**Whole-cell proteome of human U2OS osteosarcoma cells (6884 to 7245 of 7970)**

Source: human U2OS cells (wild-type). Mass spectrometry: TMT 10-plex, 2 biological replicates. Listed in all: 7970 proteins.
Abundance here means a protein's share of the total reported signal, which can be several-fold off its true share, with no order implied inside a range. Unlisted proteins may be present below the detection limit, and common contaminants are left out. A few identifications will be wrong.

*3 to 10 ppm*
  Protein ABHD13 (ABHD13) [Q7L211]
  Disintegrin and metalloproteinase domain-containing protein 19 (ADAM19) [Q9H013]
  tRNA-specific adenosine deaminase 1 (ADAT1) [Q9BUB4]
  tRNA-specific adenosine deaminase 2 (ADAT2) [Q7Z6V5]
  Apoptosis-enhancing nuclease (AEN) [Q8WTP8]
  Arf-GAP with GTPase, ANK repeat and PH domain-containing protein 1 (AGAP1) [Q9UPQ3]
  Arf-GAP with GTPase, ANK repeat and PH domain-containing protein 3 (AGAP3) [Q96P47]
  Arf-GAP domain and FG repeat-containing protein 2 (AGFG2) [O95081]
  Protein argonaute-1 (AGO1/AGO4) [Q9UL18]
  1-acyl-sn-glycerol-3-phosphate acyltransferase alpha (AGPAT1) [Q99943]
  1-acyl-sn-glycerol-3-phosphate acyltransferase beta (AGPAT2) [O15120]
  UDP-N-acetylglucosamine transferase subunit ALG13 (ALG13) [Q9NP73]
  Alpha-ketoglutarate-dependent dioxygenase alkB homolog 7, mitochondrial (ALKBH7) [Q9BT30]
  Alsin (ALS2) [Q96Q42]
  Alpha-methylacyl-CoA racemase (AMACR) [Q9UHK6]
  Protein angel homolog 1 (ANGEL1) [Q9UNK9]
  Ankyrin repeat domain-containing protein 26 (ANKRD26) [Q9UPS8]
  Ankyrin repeat and SAM domain-containing protein 3 (ANKS3) [Q6ZW76]
  AP-1 complex subunit sigma-2 (AP1S2) [P56377]
  AP-4 complex subunit epsilon-1 (AP4E1) [Q9UPM8]
  Rho GTPase-activating protein 23 (ARHGAP23) [Q9P227]
  Rho GTPase-activating protein 31 (ARHGAP31) [Q2M1Z3]
  ADP-ribosylation factor-like protein 10 (ARL10) [Q8N8L6]
  ADP-ribosylation factor-like protein 15 (ARL15) [Q9NXU5]
  ADP-ribosylation factor-like protein 5B (ARL5B) [Q96KC2]
  ADP-ribosylation factor-like protein 6-interacting protein 6 (ARL6IP6) [Q8N6S5]
  Sarcoplasmic/endoplasmic reticulum calcium ATPase regulator ARLN (ARLN) [Q8WVX3]
  Arf-GAP with SH3 domain, ANK repeat and PH domain-containing protein 3 (ASAP3) [Q8TDY4]
  Cyclic AMP-dependent transcription factor ATF-6 beta (ATF6B) [Q99941]
  Probable phospholipid-transporting ATPase IIB (ATP9B) [O43861]
  ATP synthase subunit C lysine N-methyltransferase (ATPSCKMT) [Q6P4H8]
  Beta-1,4-glucuronyltransferase 1 (B4GAT1) [O43505]
  Beta-secretase 2 (BACE2) [Q9Y5Z0]
  Basic leucine zipper transcriptional factor ATF-like 3 (BATF3) [Q9NR55]
  BCL-6 corepressor-like protein 1 (BCORL1) [Q5H9F3]
  Bifunctional apoptosis regulator (BFAR) [Q9NZS9]
  Bone morphogenetic protein 5 (BMP5) [P22003]
  Bcl-2-related ovarian killer protein (BOK) [Q9UMX3]
  Bisphosphoglycerate mutase (BPGM) [P07738]
  Bromodomain-containing protein 9 (BRD9) [Q9H8M2]
  Uncharacterized protein C14orf119 (C14orf119) [Q9NWQ9]
  Uncharacterized protein C1orf159 (C1orf159) [Q96HA4]
  Protein C1orf43 (C1orf43) [Q9BWL3]
  Calcium homeostasis modulator protein 5 (CALHM5) [Q8N5C1]
  Guided entry of tail-anchored proteins factor CAMLG (CAMLG) [P49069]
  Capping protein, Arp2/3 and myosin-I linker protein 2 (CARMIL2) [Q6F5E8]
  Chromobox protein homolog 6 (CBX6) [O95503]
  Coiled-coil domain-containing protein 127 (CCDC127) [Q96BQ5]
  Coiled-coil domain-containing protein 28A (CCDC28A) [Q8IWP9]
  Coiled-coil domain-containing protein 77 (CCDC77) [Q9BR77]
  Coiled-coil domain-containing protein 82 (CCDC82) [Q8N4S0]
  CCN family member 3 (CCN3) [P48745]
  Cyclin-C (CCNC) [P24863]
  Cyclin-D1-binding protein 1 (CCNDBP1) [O95273]
  Serine-rich coiled-coil domain-containing protein 2 (CCSER2) [Q9H7U1]
  CD99 antigen-like protein 2 (CD99L2) [Q8TCZ2]
  Cdc42 effector protein 2 (CDC42EP2) [O14613]
  Cell division cycle-associated protein 7 (CDCA7) [Q9BWT1]
  Centrosomal AT-AC splicing factor (CENATAC) [Q86UT8]
  Centrosomal protein of 295 kDa (CEP295) [Q9C0D2]
  Choriogonadotropin subunit beta 7 (CGB7/CGB3/CGB2/…) [P0DN87]
  Chromodomain-helicase-DNA-binding protein 6 (CHD6) [Q8TD26]
  Serine/threonine-protein kinase Chk2 (CHEK2) [O96017]
  Chondroitin sulfate synthase 3 (CHSY3) [Q70JA7]
  H(+)/Cl(-) exchange transporter 6 (CLCN6) [P51797]
  C-type lectin domain family 2 member B (CLEC2B) [Q92478]
  Carboxymethylenebutenolidase homolog (CMBL) [Q96DG6]
  Ciliary neurotrophic factor receptor subunit alpha (CNTFR) [P26992]
  Centriolin (CNTRL) [Q7Z7A1]
  Collagen alpha-1(II) chain (COL2A1) [P02458]
  COP9 signalosome complex subunit 9 (COPS9) [Q8WXC6]
  Carboxypeptidase E (CPE) [P16870]
  Carboxypeptidase Q (CPQ) [Q9Y646]
  Capping protein-inhibiting regulator of actin dynamics (CRACD) [Q6ZU35]
  Death domain-containing protein CRADD (CRADD) [P78560]
  Casein kinase I isoform gamma-1 (CSNK1G1) [Q9HCP0]
  Casein kinase I isoform gamma-2 (CSNK1G2) [P78368]
  Centrosome and spindle pole-associated protein 1 (CSPP1) [Q1MSJ5]
  CYFIP-related Rac1 interactor A (CYRIA) [Q9H0Q0]
  5' exonuclease Apollo (DCLRE1B) [Q9H816]
  Triacylglycerol hydrolase DDHD2 (DDHD2) [O94830]
  Differentially expressed in FDCP 8 homolog (DEF8) [Q6ZN54]
  DENN domain-containing protein 1A (DENND1A) [Q8TEH3]
  DENN domain-containing protein 2B (DENND2B) [P78524]
  DENN domain-containing protein 4B (DENND4B) [O75064]
  Desumoylating isopeptidase 1 (DESI1) [Q6ICB0]
  Dehydrogenase/reductase SDR family member 13 (DHRS13) [Q6UX07]
  Disco-interacting protein 2 homolog A (DIP2A) [Q14689]
  Dickkopf-related protein 3 (DKK3) [Q9UBP4]
  DnaJ homolog subfamily B member 9 (DNAJB9) [Q9UBS3]
  Dynamin-3 (DNM3) [Q9UQ16]
  Protein DPCD (DPCD) [Q9BVM2]
  Dystrobrevin beta (DTNB) [O60941]
  tRNA-uridine aminocarboxypropyltransferase 1 (DTWD1) [Q8N5C7]
  Probable E3 ubiquitin-protein ligase DTX2 (DTX2) [Q86UW9]
  Dual specificity protein phosphatase 9 (DUSP9) [Q99956]
  Dymeclin (DYM) [Q7RTS9]
  Interleukin-27 subunit beta (EBI3) [Q14213]
  3-beta-hydroxysteroid-Delta(8),Delta(7)-isomerase (EBP) [Q15125]
  ER degradation-enhancing alpha-mannosidase-like protein 1 (EDEM1) [Q92611]
  ETS-related transcription factor Elf-1 (ELF1) [P32519]
  ETS-related transcription factor Elf-2 (ELF2) [Q15723]
  Very long chain fatty acid elongase 7 (ELOVL7) [A1L3X0]
  Cytosolic endo-beta-N-acetylglucosaminidase (ENGASE) [Q8NFI3]
  Ectonucleoside triphosphate diphosphohydrolase 4 (ENTPD4) [Q9Y227]
  Epsin-2 (EPN2) [O95208]
  DNA excision repair protein ERCC-8 (ERCC8) [Q13216]
  Glutamate-rich protein 1 (ERICH1) [Q86X53]
  Protein EURL homolog (EURL) [Q9NYK6]
  Protein FAM204A (FAM204A) [Q9H8W3]
  Protein FAM76A (FAM76A) [Q8TAV0]
  Fanconi anemia group G protein (FANCG) [O15287]
  Probable fibrosin-1 (FBRS) [Q9HAH7]
  F-box/LRR-repeat protein 12 (FBXL12) [Q9NXK8]
  F-box/WD repeat-containing protein 8 (FBXW8) [Q8N3Y1]
  Protein fem-1 homolog C (FEM1C/FEM1A) [Q96JP0]
  FYVE, RhoGEF and PH domain-containing protein 1 (FGD1) [P98174]
  FK506-binding protein-like (FKBPL) [Q9UIM3]
  Frizzled-1 (FZD1) [Q9UP38]
  GA-binding protein subunit beta-1 (GABPB1) [Q06547]
  Polypeptide N-acetylgalactosaminyltransferase 10 (GALNT10) [Q86SR1]
  Galactose-1-phosphate uridylyltransferase (GALT) [P07902]
  Non-lysosomal glucosylceramidase (GBA2) [Q9HCG7]
  2-amino-3-ketobutyrate coenzyme A ligase, mitochondrial (GCAT) [O75600]
  Glycoprotein integral membrane protein 1 (GINM1) [Q9NU53]
  Gap junction gamma-1 protein (GJC1) [P36383]
  Golgi-associated plant pathogenesis-related protein 1 (GLIPR2) [Q9H4G4]
  N-acetylglucosamine-1-phosphotransferase subunit gamma (GNPTG) [Q9UJJ9]
  G patch domain and ankyrin repeat-containing protein 1 (GPANK1) [O95872]
  Integral membrane protein GPR180 (GPR180) [Q86V85]
  Glutathione S-transferase Mu 2 (GSTM2) [P28161]
  Transcription initiation factor IIA subunit 2 (GTF2A2) [P52657]
  General transcription factor IIH subunit 5 (GTF2H5) [Q6ZYL4]
  Intracellular hyaluronan-binding protein 4 (HABP4) [Q5JVS0]
  Probable E3 ubiquitin-protein ligase HECTD4 (HECTD4) [Q9Y4D8]
  Hypermethylated in cancer 2 protein (HIC2) [Q96JB3]
  Transcription factor HIVEP2 (HIVEP2) [P31629]
  Biotin--protein ligase (HLCS) [P50747]
  Homeobox protein Hox-C11 (HOXC11) [O43248]
  DNA-binding protein inhibitor ID-3 (ID3) [Q02535]
  Gamma-interferon-inducible lysosomal thiol reductase (IFI30) [P13284]
  Intraflagellar transport protein 56 (IFT56) [A0AVF1]
  Inhibitor of growth protein 4 (ING4) [Q9UNL4]
  Chromatin-remodeling ATPase INO80 (INO80) [Q9ULG1]
  Inositol-pentakisphosphate 2-kinase (IPPK) [Q9H8X2]
  Interferon-stimulated gene 20 kDa protein (ISG20) [Q96AZ6]
  Integrin beta-1-binding protein 1 (ITGB1BP1) [O14713]
  Integral membrane protein 2B (ITM2B) [Q9Y287]
  Inositol-trisphosphate 3-kinase A (ITPKA) [P23677]
  Inositol 1,4,5-trisphosphate receptor-interacting protein (ITPRIP) [Q8IWB1]
  Inositol 1,4,5-trisphosphate receptor-interacting protein-like 2 (ITPRIPL2) [Q3MIP1]
  KATNB1-like protein 1 (KATNBL1) [Q9H079]
  Kazrin (KAZN) [Q674X7]
  BTB/POZ domain-containing adapter for CUL3-mediated RhoA degradation protein 3 (KCTD10) [Q9H3F6]
  BTB/POZ domain-containing protein KCTD21 (KCTD21) [Q4G0X4]
  BTB/POZ domain-containing protein KCTD7 (KCTD7) [Q96MP8]
  Protein KHNYN (KHNYN) [O15037]
  Kinesin-like protein KIF16B (KIF16B) [Q96L93]
  Krueppel-like factor 13 (KLF13) [Q9Y2Y9]
  Kelch-like protein 5 (KLHL5) [Q96PQ7]
  Kynurenine--oxoglutarate transaminase 1 (KYAT1) [Q16773]
  Plastin-2 (LCP1) [P13796]
  LETM1 domain-containing protein 1 (LETMD1) [Q6P1Q0]
  LIM domain-containing protein 2 (LIMD2) [Q9BT23]
  Protein lin-52 homolog (LIN52) [Q52LA3]
  Phosphatidate phosphatase LPIN2 (LPIN2) [Q92539]
  Low-density lipoprotein receptor-related protein 10 (LRP10) [Q7Z4F1]
  Low-density lipoprotein receptor-related protein 12 (LRP12) [Q9Y561]
  Melanoma-associated antigen H1 (MAGEH1) [Q9H213]
  MAM and LDL-receptor class A domain-containing protein 1 (MALRD1) [Q5VYJ5]
  Beta-mannosidase (MANBA) [O00462]
  Microtubule-associated protein 9 (MAP9) [Q49MG5]
  Target of rapamycin complex 2 subunit MAPKAP1 (MAPKAP1) [Q9BPZ7]
  Myc-associated zinc finger protein (MAZ) [P56270]
  MAP3K12-binding inhibitory protein 1 (MBIP) [Q9NS73]
  Mucolipin-1 (MCOLN1) [Q9GZU1]
  NADP-dependent malic enzyme (ME1) [P48163]
  Methionine aminopeptidase 1D, mitochondrial (METAP1D) [Q6UB28]
  Methylated-DNA--protein-cysteine methyltransferase (MGMT) [P16455]
  MHC class I polypeptide-related sequence A (MICA) [Q29983]
  Mitochondrial dynamics protein MID49 (MIEF2) [Q96C03]
  E3 ubiquitin-protein ligase makorin-1 (MKRN1) [Q9UHC7]
  Cyanocobalamin reductase / alkylcobalamin dealkylase (MMACHC) [Q9Y4U1]
  Mannose-P-dolichol utilization defect 1 protein (MPDU1) [O75352]
  Ras-related protein M-Ras (MRAS) [O14807]
  Myb/SANT-like DNA-binding domain-containing protein 3 (MSANTD3) [Q96H12]
  Methionine-R-sulfoxide reductase B2, mitochondrial (MSRB2) [Q9Y3D2]
  Protein MTSS 2 (MTSS2) [Q765P7]
  Structure-specific endonuclease subunit MUS81 (MUS81) [Q96NY9]
  Myoneurin (MYNN) [Q9NPC7]
  Unconventional myosin-IXa (MYO9A) [B2RTY4]
  NEDD4-binding protein 2 (N4BP2) [Q86UW6]
  N-alpha-acetyltransferase 38, NatC auxiliary subunit (NAA38) [Q9BRA0]
  Glutamine-dependent NAD(+) synthetase (NADSYN1) [Q6IA69]
  Nuclear receptor coactivator 1 (NCOA1) [Q15788]
  NHL repeat-containing protein 3 (NHLRC3) [Q5JS37]
  NHS-like protein 1 (NHSL1) [Q5SYE7]
  Homeobox protein Nkx-2.5 (NKX2-5) [P52952]
  Neuroligin-2 (NLGN2/NLGN4Y/NLGN4X) [Q8NFZ4]
  Neurogenic locus notch homolog protein 1 (NOTCH1) [P46531]
  Neurogenic locus notch homolog protein 3 (NOTCH3) [Q9UM47]
  Nuclear pore complex-interacting protein family member B3 (NPIPB3/NPIPB5/NPIPB4/…) [Q92617]
  Nurim (NRM) [Q8IXM6]
  NXPE family member 3 (NXPE3) [Q969Y0]
  Optic atrophy 3 protein (OPA3) [Q9H6K4]
  Ubiquitin thioesterase OTUB2 (OTUB2) [Q96DC9]
  Oxidation resistance protein 1 (OXR1) [Q8N573]
  PABIR family member 2 (PABIR2) [Q7Z309]
  Partner and localizer of BRCA2 (PALB2) [Q86YC2]
  Polycomb group RING finger protein 5 (PCGF5) [Q86SE9]
  Phosducin-like protein (PDCL) [Q13371]
  cGMP-specific 3',5'-cyclic phosphodiesterase (PDE5A) [O76074]
  Peroxisomal membrane protein PEX16 (PEX16) [Q9Y5Y5]
  PHD finger protein 19 (PHF19) [Q5T6S3]
  Phosphatidylinositol 4-kinase type 2-beta (PI4K2B) [Q8TCG2]
  Phosphatidylinositol N-acetylglucosaminyltransferase subunit H (PIGH) [Q14442]
  Phosphatidylinositol N-acetylglucosaminyltransferase subunit Q (PIGQ) [Q9BRB3]
  Type 1 phosphatidylinositol 4,5-bisphosphate 4-phosphatase (PIP4P1) [Q86T03]
  Membrane-associated phosphatidylinositol transfer protein 1 (PITPNM1) [O00562]
  Pituitary homeobox 1 (PITX1/PITX2) [P78337]
  Polycystin-2 (PKD2) [Q13563]
  1-phosphatidylinositol 4,5-bisphosphate phosphodiesterase epsilon-1 (PLCE1) [Q9P212]
  Pleckstrin homology domain-containing family B member 2 (PLEKHB2) [Q96CS7]
  Pleckstrin homology domain-containing family M member 1 (PLEKHM1) [Q9Y4G2]
  Proteolipid protein 2 (PLP2) [Q04941]
  Polyisoprenoid diphosphate/phosphate phosphohydrolase PLPP6 (PLPP6) [Q8IY26]
  Paraneoplastic antigen Ma2 (PNMA2) [Q9UL42]
  Podocalyxin-like protein 2 (PODXL2) [Q9NZ53]
  DNA polymerase lambda (POLL) [Q9UGP5]
  Inositol hexakisphosphate and diphosphoinositol-pentakisphosphate kinase 1 (PPIP5K1) [Q6PFW1]
  Protein phosphatase 1 regulatory subunit 15B (PPP1R15B) [Q5SWA1]
  Protein phosphatase 1 regulatory subunit 37 (PPP1R37) [O75864]
  Protein phosphatase PTC7 homolog (PPTC7) [Q8NI37]
  Serine/threonine-protein kinase D1 (PRKD1) [Q15139]
  Protein arginine N-methyltransferase 6 (PRMT6) [Q96LA8]
  Proline and serine-rich protein 1 (PROSER1) [Q86XN7]
  Proline-rich protein 14 (PRR14) [Q9BWN1]
  PH and SEC7 domain-containing protein 3 (PSD3) [Q9NYI0]
  Presenilin-2 (PSEN2) [P49810]
  Phosphatidylserine synthase 2 (PTDSS2) [Q9BVG9]
  Prostate tumor-overexpressed gene 1 protein (PTOV1) [Q86YD1]
  Rab11 family-interacting protein 2 (RAB11FIP2) [Q7L804]
  Ras-related protein Rab-28 (RAB28) [P51157]
  DNA repair and recombination protein RAD54-like (RAD54L) [Q92698]
  Ras-specific guanine nucleotide-releasing factor RalGPS2 (RALGPS2) [Q86X27]
  Ran guanine nucleotide release factor (RANGRF) [Q9HD47]
  DNA endonuclease RBBP8 (RBBP8) [Q99708]
  RanBP-type and C3HC4-type zinc finger-containing protein 1 (RBCK1) [Q9BYM8]
  RCC1 domain-containing protein 1 (RCCD1) [A6NED2]
  DNA-binding protein REPIN1 (REPIN1) [Q9BWE0]
  E3 ubiquitin-protein ligase RNF6 (RNF6) [Q9Y252]
  E3 ubiquitin-protein ligase RNFT1 (RNFT1) [Q5M7Z0]
  Reticulon-2 (RTN2) [O75298]
  AP-4 complex accessory subunit RUSC1 (RUSC1) [Q9BVN2]
  RWD domain-containing protein 4 (RWDD4) [Q6NW29]
  Protein S100-A4 (S100A4) [P26447]
  SAC3 domain-containing protein 1 (SAC3D1) [A6NKF1]
  SAYSvFN domain-containing protein 1 (SAYSD1) [Q9NPB0]
  S phase cyclin A-associated protein in the endoplasmic reticulum (SCAPER) [Q9BY12]
  Sodium channel modifier 1 (SCNM1) [Q9BWG6]
  SEC14-like protein 2 (SEC14L2) [O76054]
  Selenoprotein S (SELENOS) [Q9BQE4]
  Semaphorin-4B (SEMA4B) [Q9NPR2]
  Semaphorin-4D (SEMA4D) [Q92854]
  O-phosphoseryl-tRNA(Sec) selenium transferase (SEPSECS) [Q9HD40]
  Neuronal-specific septin-3 (SEPTIN3) [Q9UH03]
  SEC14 domain and spectrin repeat-containing protein 1 (SESTD1) [Q86VW0]
  Vesicle transport protein SFT2C (SFT2D3) [Q587I9]
  Phosphatidylcholine:ceramide cholinephosphotransferase 2 (SGMS2) [Q8NHU3]
  Protein Shroom3 (SHROOM3) [Q8TF72]
  Signal-induced proliferation-associated 1-like protein 3 (SIPA1L3) [O60292]
  Ski-like protein (SKIL) [P12757]
  Mitoferrin-2 (SLC25A28) [Q96A46]
  Solute carrier family 25 member 33 (SLC25A33) [Q9BSK2]
  Mitochondrial outer membrane protein SLC25A46 (SLC25A46) [Q96AG3]
  Equilibrative nucleoside transporter 2 (SLC29A2) [Q14542]
  Equilibrative nucleoside transporter 3 (SLC29A3) [Q9BZD2]
  Zinc transporter 6 (SLC30A6) [Q6NXT4]
  Solute carrier family 38 member 10 (SLC38A10) [Q9HBR0]
  Solute carrier family 41 member 2 (SLC41A2) [Q96JW4]
  Sodium/hydrogen exchanger 7 (SLC9A7) [Q96T83]
  Solute carrier organic anion transporter family member 4A1 (SLCO4A1) [Q96BD0]
  Schlafen family member 5 (SLFN5) [Q08AF3]
  E3 ubiquitin-protein ligase SMURF2 (SMURF2) [Q9HAU4]
  U11/U12 small nuclear ribonucleoprotein 35 kDa protein (SNRNP35) [Q16560]
  Beta-1-syntrophin (SNTB1) [Q13884]
  Sorting nexin-14 (SNX14) [Q9Y5W7]
  Sphingosine kinase 1 (SPHK1) [Q9NYA1]
  Spindlin-4 (SPIN4) [Q56A73]
  Protein spinster homolog 1 (SPNS1) [Q9H2V7]
  SPRY domain-containing protein 3 (SPRYD3) [Q8NCJ5]
  SRC kinase signaling inhibitor 1 (SRCIN1) [Q9C0H9]
  Serine racemase (SRR) [Q9GZT4]
  Protein phosphatase Slingshot homolog 2 (SSH2) [Q76I76]
  Metalloreductase STEAP2 (STEAP2) [Q8NFT2]
  Serine/threonine-protein kinase STK11 (STK11) [Q15831]
  Syntaxin-11 (STX11) [O75558]
  Syntaxin-2 (STX2) [P32856]
  Syntaxin-binding protein 6 (STXBP6) [Q8NFX7]
  Synaptogyrin-1 (SYNGR1) [O43759]
  Transcription initiation factor TFIID subunit 11 (TAF11) [Q15544]
  Transcription initiation factor TFIID subunit 12 (TAF12) [Q16514]
  Transcription initiation factor TFIID subunit 13 (TAF13) [Q15543]
  3'-5' RNA nuclease TATDN2 (TATDN2) [Q93075]
  TBC1 domain family member 22B (TBC1D22B) [Q9NU19]
  TBC1 domain family member 25 (TBC1D25) [Q3MII6]
  TANK-binding kinase 1-binding protein 1 (TBKBP1) [A7MCY6]
  TRPM8 channel-associated factor 2 (TCAF2) [A6NFQ2]
  Transcription elongation factor A protein-like 8 (TCEAL8) [Q8IYN2]
  Tudor domain-containing protein 7 (TDRD7) [Q8NHU6]
  TCF3 fusion partner (TFPT) [P0C1Z6]
  Transforming growth factor-beta receptor-associated protein 1 (TGFBRAP1) [Q8WUH2]
  Thrombospondin type-1 domain-containing protein 7B (THSD7B) [Q9C0I4]
  TIR domain-containing adapter molecule 1 (TICAM1) [Q8IUC6]
  TM2 domain-containing protein 3 (TM2D3) [Q9BRN9]
  Transmembrane and coiled-coil domains protein 1 (TMCC1) [O94876]
  Transmembrane protein 160 (TMEM160) [Q9NX00]
  Transmembrane protein 168 (TMEM168) [Q9H0V1]
  Transmembrane protein 242 (TMEM242) [Q9NWH2]
  Thiol S-methyltransferase TMT1B (TMT1B) [Q6UX53]
  Poly [ADP-ribose] polymerase tankyrase-1 (TNKS/TNKS2) [O95271]
  Mitochondrial import receptor subunit TOM40B (TOMM40L) [Q969M1]
  Cellular tumor antigen p53 (TP53) [P04637]
  Translocating chain-associated membrane protein 2 (TRAM2) [Q15035]
  Trafficking protein particle complex subunit 2-like protein (TRAPPC2L) [Q9UL33]
  E3 ubiquitin-protein ligase TRIM22 (TRIM22) [Q8IYM9]
  E3 ubiquitin-protein ligase TRIM38 (TRIM38) [O00635]
  tRNA selenocysteine 1-associated protein 1 (TRNAU1AP) [Q9NX07]
  U5 small nuclear ribonucleoprotein TSSC4 (TSSC4) [Q9Y5U2]
  Thiosulfate sulfurtransferase/rhodanese-like domain-containing protein 2 (TSTD2) [Q5T7W7]
  Tubulin--tyrosine ligase (TTL) [Q8NG68]
  Gamma-tubulin complex component 6 (TUBGCP6) [Q96RT7]
  Ubiquitin-conjugating enzyme E2 J2 (UBE2J2) [Q8N2K1]
  UBX domain-containing protein 2A (UBXN2A) [P68543]
  Uracil-DNA glycosylase (UNG) [P13051]
  Uracil phosphoribosyltransferase homolog (UPRT) [Q96BW1]
  Ubiquinol-cytochrome c reductase complex assembly factor 4 (UQCC4) [Q4G0I0]
  Transcription cofactor vestigial-like protein 4 (VGLL4) [Q14135]
  von Hippel-Lindau disease tumor suppressor (VHL) [P40337]
  WW domain binding protein 1-like (WBP1L) [Q9NX94]
  WD repeat, SAM and U-box domain-containing protein 1 (WDSUB1) [Q8N9V3]
  Protein KIBRA (WWC1) [Q8IX03]
  Endoribonuclease YbeY (YBEY) [P58557]
  Zinc finger and BTB domain-containing protein 17 (ZBTB17) [Q13105]
  Zinc finger and BTB domain-containing protein 5 (ZBTB5) [O15062]
  Zinc finger and BTB domain-containing protein 7B (ZBTB7B) [O15156]
  Zinc finger and BTB domain-containing protein 9 (ZBTB9) [Q96C00]
  Zinc finger CCHC domain-containing protein 10 (ZCCHC10) [Q8TBK6]
  Palmitoyltransferase ZDHHC8 (ZDHHC8) [Q9ULC8]
  AN1-type zinc finger protein 1 (ZFAND1) [Q8TCF1]
  Protrudin (ZFYVE27) [Q5T4F4]
  5'-3' DNA helicase ZGRF1 (ZGRF1) [Q86YA3]
  Zinc finger matrin-type protein 5 (ZMAT5) [Q9UDW3]
  Zinc finger protein 496 (ZNF496) [Q96IT1]
  Zinc finger protein 579 (ZNF579) [Q8NAF0]
  Zinc finger protein 618 (ZNF618) [Q5T7W0]
  Zinc finger protein 740 (ZNF740) [Q8NDX6]
  Zinc finger protein 888 (ZNF888/ZNF701) [P0CJ79]
  U2 small nuclear ribonucleoprotein auxiliary factor 35 kDa subunit-related protein 2 (ZRSR2/ZRSR2P1) [Q15696]
  Zinc finger and SCAN domain-containing protein 18 (ZSCAN18) [Q8TBC5]
  Zinc finger and SCAN domain-containing protein 5A (ZSCAN5A) [Q9BUG6]
  Uncharacterized protein ZSWIM9 (ZSWIM9) [Q86XI8]